# PC 32:1

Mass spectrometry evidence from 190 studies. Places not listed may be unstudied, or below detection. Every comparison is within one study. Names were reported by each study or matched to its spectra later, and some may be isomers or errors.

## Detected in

blood plasma (Homo sapiens); 27 studies
liver (Mus musculus); 18 studies
blood plasma (Mus musculus); 12 studies
blood serum (Homo sapiens); 11 studies
blood serum (Mus musculus); 6 studies
feces (Homo sapiens); 5 studies
blood plasma (Rattus norvegicus); 5 studies
skeletal muscle (Mus musculus); 4 studies
head (Drosophila melanogaster); 3 studies
brain (Mus musculus); 3 studies
kidney (Mus musculus); 3 studies
cecal contents (Mus musculus); 3 studies
retina (Mus musculus); 3 studies
sciatic nerve (Mus musculus); 3 studies
blood serum (Rattus norvegicus); 3 studies
breast cancer cell lines (Homo sapiens); 2 studies
kidney cancer cell lines (Homo sapiens); 2 studies
liver cancer cell lines (Homo sapiens); 2 studies
prostate cancer cell lines (Homo sapiens); 2 studies
stomach cancer cell lines (Homo sapiens); 2 studies
thyroid cancer cells (Homo sapiens); 2 studies
urinary tract cancer cells (Homo sapiens); 2 studies
white adipose tissue (Homo sapiens); 2 studies
Huh-7 Lok cells (Homo sapiens); 2 studies
subcutaneous adipose tissue (Homo sapiens); 2 studies
cerebrospinal fluid (Homo sapiens); 2 studies
liver (Homo sapiens); 2 studies
peritoneal macrophages (Mus musculus); 2 studies
bone marrow-derived macrophages (Mus musculus); 2 studies
heart (Mus musculus); 2 studies
cerebral cortex (Mus musculus); 2 studies
lung airways (Mus musculus); 2 studies
liver (Rattus norvegicus); 2 studies
eggs (Aedes albopictus); 1 study
bulb (Allium sativum); 1 study
shoot (Arabidopsis thaliana); 1 study
blood plasma (Bos taurus); 1 study
uterine flush (Bos taurus); 1 study
follicular fluid (Bos taurus); 1 study
blood serum (Bos taurus); 1 study
duodenum (Canis lupus familiaris); 1 study
ileum (Canis lupus familiaris); 1 study
colon (Canis lupus familiaris); 1 study
rectum (Canis lupus familiaris); 1 study
blood plasma (Canis lupus familiaris); 1 study
skeletal muscle (Danio rerio); 1 study
larva (Danio rerio); 1 study
fruit (Fragaria x ananassa); 1 study
autonomic ganglia cancer cell lines (Homo sapiens); 1 study
biliary tract cancer cell lines (Homo sapiens); 1 study
bone cancer cell lines (Homo sapiens); 1 study
central nervous system cancer cell lines (Homo sapiens); 1 study
endometrium cancer cell lines (Homo sapiens); 1 study
haematopoietic and lymphoid cancer cell lines (Homo sapiens); 1 study
large intestine cancer cell lines (Homo sapiens); 1 study
lung cancer cell lines (Homo sapiens); 1 study
esophagus cancer cell lines (Homo sapiens); 1 study
ovary cancer cell lines (Homo sapiens); 1 study
pancreas cancer cell lines (Homo sapiens); 1 study
pleura cancer cell lines (Homo sapiens); 1 study
salivary gland cancer cell lines (Homo sapiens); 1 study
skin cancer cell lines (Homo sapiens); 1 study
soft tissue cancer cell lines (Homo sapiens); 1 study
upper aerodigestive tract cancer cell lines (Homo sapiens); 1 study
MDA-MB-468 cells (Homo sapiens); 1 study
SKOV3IP1 cells (Homo sapiens); 1 study
urine (Homo sapiens); 1 study
kidney (Homo sapiens); 1 study
bronchoalveolar lavage fluid (Homo sapiens); 1 study
Huh7 cells (Homo sapiens); 1 study
GSC 8-11 cells (Homo sapiens); 1 study
pancreatic cyst fluid (Homo sapiens); 1 study
skeletal muscle (Homo sapiens); 1 study
muscle (Homo sapiens); 1 study
AML cell lines (Homo sapiens); 1 study
B-cell ALL cell lines (Homo sapiens); 1 study
B-cell lymphoma cell lines (Homo sapiens); 1 study
CML cell lines (Homo sapiens); 1 study
Ewing sarcoma cell lines (Homo sapiens); 1 study
T-cell ALL cell lines (Homo sapiens); 1 study
T-cell lymphoma cell lines (Homo sapiens); 1 study
bile duct cancer cell lines (Homo sapiens); 1 study
chondrosarcoma cell lines (Homo sapiens); 1 study
colorectal cancer cell lines (Homo sapiens); 1 study
endometrial cancer cell lines (Homo sapiens); 1 study
esophageal cancer cell lines (Homo sapiens); 1 study
giant cell tumor cells (Homo sapiens); 1 study
glioma cells (Homo sapiens); 1 study
other leukemia cell lines (Homo sapiens); 1 study
NSCLC cell lines (Homo sapiens); 1 study
small cell lung cancer cells (Homo sapiens); 1 study
Burkitt lymphoma cell lines (Homo sapiens); 1 study
diffuse large B-cell lymphoma cell lines (Homo sapiens); 1 study
Hodgkin lymphoma cell lines (Homo sapiens); 1 study
medulloblastoma cell lines (Homo sapiens); 1 study
melanoma cell lines (Homo sapiens); 1 study
mesothelioma cell lines (Homo sapiens); 1 study
multiple myeloma cells (Homo sapiens); 1 study
neuroblastoma cell lines (Homo sapiens); 1 study
osteosarcoma cell lines (Homo sapiens); 1 study
ovarian cancer cell lines (Homo sapiens); 1 study
pancreatic cancer cell lines (Homo sapiens); 1 study
soft tissue sarcoma cells (Homo sapiens); 1 study
upper aerodigestive cancer cells (Homo sapiens); 1 study
K562 cells (Homo sapiens); 1 study
iPSC-derived cardiomyocytes (Homo sapiens); 1 study
BT-549 cells (Homo sapiens); 1 study
CD4+ T cells (Homo sapiens); 1 study
breast milk (Homo sapiens); 1 study
visceral adipose tissue (Homo sapiens); 1 study
jejunum lumen (Homo sapiens); 1 study
melanoma xenograft tumor (Homo sapiens with Mus musculus); 1 study
esophagus (Homo sapiens); 1 study
prostate (Homo sapiens); 1 study
22Rv1 cells (Homo sapiens); 1 study
BE(1)N cells (Homo sapiens); 1 study
BE(2) cells (Homo sapiens); 1 study
CHLA-122 cells (Homo sapiens); 1 study
CHLA-136 cells (Homo sapiens); 1 study
CHLA-15 cells (Homo sapiens); 1 study
CHLA-20 cells (Homo sapiens); 1 study
COG-N-144 cells (Homo sapiens); 1 study
COG-N-145 cells (Homo sapiens); 1 study
induced pluripotent stem cells (Homo sapiens); 1 study
pluripotent stem cells (Homo sapiens); 1 study
definitive endoderm (Homo sapiens); 1 study
anterior foregut endoderm (Homo sapiens); 1 study
lung progenitor cells (Homo sapiens); 1 study
hepatocytes (Homo sapiens); 1 study
HCT116 cells (Homo sapiens); 1 study
umbilical cord blood plasma (Homo sapiens); 1 study
cord blood plasma (Homo sapiens); 1 study
HOG cells (Homo sapiens); 1 study
brain organoids (Homo sapiens); 1 study
HepG2 cells (Homo sapiens); 1 study
prostate cell lines (Homo sapiens); 1 study
adipose stem cells (Homo sapiens); 1 study
stool (Homo sapiens); 1 study
HEK293T cells (Homo sapiens); 1 study
superior frontal grey matter (Homo sapiens); 1 study
superior frontal white matter (Homo sapiens); 1 study
superior parietal grey matter (Homo sapiens); 1 study
superior parietal white matter (Homo sapiens); 1 study
neutrophils (Homo sapiens); 1 study
thyroid (Homo sapiens); 1 study
HCT116 spheroids (Homo sapiens); 1 study
HT-29 spheroids (Homo sapiens); 1 study
U2OS cells (Homo sapiens); 1 study
MIA PaCa-2 cells (Homo sapiens); 1 study
frontal cortex (Homo sapiens); 1 study
blood (Homo sapiens); 1 study
peritoneal fluid (Homo sapiens); 1 study
foreskin fibroblasts (Homo sapiens with human cytomegalovirus); 1 study
foreskin fibroblasts (Homo sapiens); 1 study
foreskin fibroblasts (Homo sapiens with Human betaherpesvirus 5); 1 study
umbilical vein endothelial cells (Homo sapiens); 1 study
ARPE-19 cells (Homo sapiens); 1 study
MRC-5 cells (Homo sapiens); 1 study
MRC-9 cells (Homo sapiens); 1 study
HT-1080 cells (Homo sapiens); 1 study
glioblastoma stem cells (Homo sapiens); 1 study
A549 cells (Homo sapiens); 1 study
foreskin fibroblasts (Human betaherpesvirus 5); 1 study
umbilical vein endothelial cells (Human betaherpesvirus 5); 1 study
ARPE-19 cells (Human betaherpesvirus 5); 1 study
MRC-5 cells (Human betaherpesvirus 5); 1 study
MRC-9 cells (Human betaherpesvirus 5); 1 study
leaf (Lactuca sativa); 1 study
brain (Mesocricetus auratus); 1 study
juvenile whole animal (Metacarcinus magister); 1 study
whole animal (Metacarcinus magister); 1 study
adrenal gland (Mus musculus); 1 study
brown adipose tissue (Mus musculus); 1 study
ear skin (Mus musculus); 1 study
small intestine (Mus musculus); 1 study
testis (Mus musculus); 1 study
white adipose tissue (Mus musculus); 1 study
embryonic fibroblasts (Mus musculus); 1 study
embryonic stem cells (Mus musculus); 1 study
induced pluripotent stem cells (Mus musculus); 1 study
intestine (Mus musculus); 1 study
proximal small intestine (Mus musculus); 1 study
distal small intestine (Mus musculus); 1 study
gastric antrum (Mus musculus); 1 study
gastric corpus (Mus musculus); 1 study
dorsal root ganglion (Mus musculus); 1 study
epididymal adipose tissue (Mus musculus); 1 study
RAW264.7 cells (Mus musculus); 1 study
entorhinal cortex (Mus musculus); 1 study
primary visual cortex (Mus musculus); 1 study
cortical neurons (Mus musculus); 1 study
activated B cells (Mus musculus); 1 study
CH12 cells (Mus musculus); 1 study
C2C12 cells (Mus musculus); 1 study
blood serum (Mus musculus with Toxoplasma gondii); 1 study
spinal cord (Mus musculus); 1 study
adipose tissue (Mus musculus); 1 study
lung (Mus musculus); 1 study
heart ventricle (Mus musculus); 1 study
mPDAC1 cells (Mus musculus); 1 study
pancreatic tumor cancer cells (Mus musculus); 1 study
pancreatic cancer cells (Mus musculus); 1 study
embryonic cerebral cortex (Mus musculus); 1 study
feces (Mus musculus); 1 study
CD4+ T cells (Mus musculus); 1 study
portal vein plasma (Mus musculus); 1 study
CD8+ T cells (Mus musculus); 1 study
leaf (Ocimum basilicum); 1 study
blood serum (Oncorhynchus mykiss); 1 study
supraspinatus muscle (Rattus norvegicus); 1 study
distal colon (Rattus norvegicus); 1 study
colon (Rattus norvegicus); 1 study
intestinal neoplasm (Rattus norvegicus); 1 study
hippocampus (Rattus norvegicus); 1 study
gastrocnemius muscle (Rattus norvegicus); 1 study
heart (Rattus norvegicus); 1 study
kidney (Rattus norvegicus); 1 study
lung (Rattus norvegicus); 1 study
brown adipose tissue (Rattus norvegicus); 1 study
white adipose tissue (Rattus norvegicus); 1 study
cultured cells (Saccharomyces cerevisiae); 1 study
adult female worms (Schistosoma mansoni); 1 study
fruit (Solanum lycopersicum); 1 study
cultured cells (Trypanosoma brucei brucei); 1 study
feces (microbial community with Homo sapiens); 1 study

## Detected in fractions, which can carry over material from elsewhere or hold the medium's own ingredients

corpus luteum, lipid droplets (Bos taurus); 1 study
culture medium (Cricetulus griseus); 1 study
endometrial mesenchymal stem cells, culture medium (Homo sapiens); 1 study
blood plasma, HDL (Homo sapiens); 1 study
skeletal muscle, mitochondria (Homo sapiens); 1 study
frontal cortex, extracellular vesicles (Homo sapiens); 1 study
gastric antrum, isolated glands (Mus musculus); 1 study
gastric corpus, isolated glands (Mus musculus); 1 study
RAW264.7 cells, dense microsomes (Mus musculus); 1 study
RAW264.7 cells, mitochondria (Mus musculus); 1 study
RAW264.7 cells, nucleus (Mus musculus); 1 study
RAW264.7 cells, plasma membrane (Mus musculus); 1 study
skeletal muscle, mitochondria (Mus musculus); 1 study
gastrocnemius muscle, mitochondria (Rattus norvegicus); 1 study
kidney cortex, mitochondria (Rattus norvegicus); 1 study

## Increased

blood plasma of male C57BL/6 mice; diet reversal to 10% fat vs continued high-fat diet, both with streptozotocin, at 24 weeks: 3.5-fold (n=9)
blood plasma of healthy adult volunteers; enteral nutrition diet vs omnivore diet, day 5: 2-fold (n=9)
blood plasma of adult male F344 rats; 8 weeks of endurance training vs sedentary control: 1.8-fold (n=5)
blood plasma of adult male F344 rats; 8 weeks of endurance treadmill training vs 8 weeks sedentary control: 1.9-fold (n=5)
blood plasma of adult intensive care unit patients; septic shock with gram-negative bloodstream infection vs ICU controls: 1.8-fold (n=21)
plasma of female mice with experimental autoimmune encephalomyelitis; lauric acid-rich diet vs normal chow, both with vehicle: 7.9-fold (n=9)
blood plasma of rats fed a high-fat diet; after meal vs before meal, high-fat diet: 1.8-fold (n=10)
blood plasma of Ldlr-/- mice fed a high-fat diet enriched in trans unsaturated fatty acids vs blood plasma of Ldlr-/- mice fed a high-fat diet enriched in cis unsaturated fatty acids; trans vs cis unsaturated high-fat diet: 2.2-fold (n=10)
serum of adult male C57BL/6 mice; deoxycholic acid in drinking water vs plain water, both on chow diet: 1.7-fold (n=11)
blood serum of male Wistar rats; diet-induced obesity vs lean: 1.7-fold (n=5)
serum of Plp1-iCKO-Myrf mice; Sob-AM2 chow vs control chow in Cre-positive mice, 18 weeks after tamoxifen: 1.7-fold (n=8)
intracellular metabolites of Sinorhizobium meliloti Rm2011 cells grown in M9 minimal medium with sucrose; pSymB deletion vs wild type: 1.6-fold (n=5)
stool of healthy adult volunteers; exclusive enteral nutrition diet vs omnivore diet: 5.3-fold (n=10)
hearts of mice; R92W-TnT mutant vs control: 1.5-fold (n=8)
left ventricle heart tissue of mice; infarct region 24 h after ischemia/reperfusion vs sham control: 1.8-fold (n=6)
left ventricle heart tissue of mice; infarct region 3 days after ischemia/reperfusion vs sham control: 2.5-fold (n=6)
left ventricle heart tissue of mice; infarct region 7 days after ischemia/reperfusion vs sham control: 2.3-fold (n=6)
left ventricle heart tissue of mice; border region 3 days after ischemia/reperfusion vs sham control: 2.3-fold (n=6)
liver of male humanized PPARa mice; PFOA vs vehicle: 1.9-fold (n=5)
liver of adult mice; intermittent fasting vs ad libitum feeding, in wild-type mice: 2.9-fold (n=4)
liver of Ldlr-/- mice; trans-fatty-acid vs cis-fatty-acid high-fat diet: 1.7-fold (n=10)
thioglycollate-elicited peritoneal macrophages of male mice; high cholesterol/high fat diet vs normal diet, both wild type: 1.8-fold (n=9)
thioglycollate-elicited peritoneal macrophages of male mice; high cholesterol/high fat diet vs normal diet, both Ldlr knockout: 2-fold (n=9)
spinal cord of Plp1-iCKO-Myrf mice; Cre-positive (Myrf loss) vs Cre-negative, 12 weeks after tamoxifen: 2.2-fold (n=5)
spinal cord of Plp1-iCKO-Myrf mice; Cre-positive (Myrf loss) vs Cre-negative, 18 weeks after tamoxifen: 2-fold (n=8)
left supraspinatus muscle of rats; 30 days after rotator cuff tear vs before tear: 1.9-fold (n=5)
human urine; focal segmental glomerulosclerosis vs healthy: 1.6-fold (n=9)
human urine; minimal change disease vs healthy: 1.8-fold (n=10)
ventricles of approximately 20-week-old female FVB/N mice; dnPI3K transgene (homozygous) vs non-transgenic, females: 1.5-fold (n=11)
ventricles of approximately 20-week-old male FVB/N mice; dnPI3K transgene (homozygous) vs non-transgenic, males: 1.6-fold (n=7)
white adipose tissue of adult male F344 rats; 8 weeks of endurance training vs sedentary control: 2.3-fold (n=5)

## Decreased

plasma of 36-week-old non-obese diabetic (NOD) mice; diabetic (type 1 diabetes) vs non-diabetic: 3-fold (n=30)
blood plasma of rats; resistant starch diet vs control starch diet: 1.6-fold (n=7)
blood plasma of male C57BL/6 mice; high-fat diet vs control diet, at 16 weeks: 3-fold (n=10)
blood plasma of male C57BL/6 mice; high-fat diet vs control diet, at 24 weeks: 3.1-fold (n=8)
plasma of C57BL/6J mice from Jackson Laboratory; high-fat diet with placebo vs chow diet: 1.6-fold (n=3)
plasma of mice bearing A375 human melanoma xenografts; long-chain triglyceride ketogenic diet vs control diet: 1.8-fold (n=11)
plasma of mice bearing A375 human melanoma xenografts; LCT-MCT ketogenic diet vs control diet: 2-fold (n=10)
plasma of mice bearing WM3000 human melanoma xenografts; long-chain triglyceride ketogenic diet vs control diet: 1.8-fold (n=12)
blood plasma of B16F10 melanoma-bearing C57BL/6 mice; SCD inhibitor CAY10566 vs vehicle, both on low oleic acid diet: 4.5-fold (n=6)
blood plasma of rats fed a high-fat diet vs blood plasma of rats fed a low-fat control diet; high-fat diet vs low-fat control diet, before meal: 6.3-fold (n=10)
blood plasma of rats fed a high-fat diet vs blood plasma of rats fed a low-fat control diet; high-fat diet vs low-fat control diet, after meal: 3-fold (n=10)
blood plasma of 26-week-old female mice; alkylglycerol diet vs standard chow, in non-transgenic mice: 1.7-fold (n=11)
blood plasma of adult male FVB/NJ mice; streptozotocin-induced diabetes (16 weeks) vs non-diabetic vehicle: 2.7-fold (n=6)
serum of 250-day-old female mice; high fat diet vs control diet, in Chchd10 S55L mutant mice: 2.2-fold (n=6)
breast milk of lactating women; 3 months after delivery vs at delivery: 2.4-fold (n=44)
activated splenic naive CD8+ T cells from male C57BL/6J mice, cultured with anti-CD3, anti-CD28 and IL-2 for 24 h; G6pd knockout vs G6pd control: 21-fold (n=3)
cecal contents of C57BL/6J mice; metronidazole vs placebo, both on high-fat diet: 1.7-fold (n=4)
cecal contents of C57BL/6J mice; vancomycin vs placebo, both on high-fat diet: 2.1-fold (n=4)
dorsal root ganglia of male C57BL/6 mice; high-fat diet vs control diet, at 24 weeks: 1.6-fold (n=10)
esophageal biopsy tissue from patients; esophageal adenocarcinoma vs healthy normal esophagus: 1.7-fold (n=10)
feces of infants and young children; age 24 months vs birth: 16-fold (n=40)
human K562 cells; 1000 nM methotrexate (24 h) vs vehicle: 2-fold (n=10)
liver of adult male C57BL/6JRcc mice; high-fat diet vs control diet after lactation, control diet from mother and during lactation: 2.9-fold (n=3)

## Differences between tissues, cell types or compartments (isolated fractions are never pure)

Mus musculus; bone marrow-derived macrophages vs resident peritoneal macrophages: 2-fold higher (n=6)
left ventricle heart tissue of mice; infarct vs remote region 3 days after ischemia/reperfusion: 2.3-fold higher (n=6)